Title: Probable heme oxygenase (SCO2267) in Streptomyces coelicolor

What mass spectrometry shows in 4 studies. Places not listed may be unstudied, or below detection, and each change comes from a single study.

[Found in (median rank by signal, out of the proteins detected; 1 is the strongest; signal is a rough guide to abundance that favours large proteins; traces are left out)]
* cultured cells: rank 720 of 1700 (3 studies, 250 to 1000)

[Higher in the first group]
* Streptomyces coelicolor colonies grown on SFM agar | strain 2H1I vs wild type | 2-fold (n=3)

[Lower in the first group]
* Streptomyces coelicolor A3(2) scbA deletion strains grown on solid 79NG medium | atrA overexpression vs empty vector, both in scbA deletion strain, 27 h | 1.5-fold (n=3)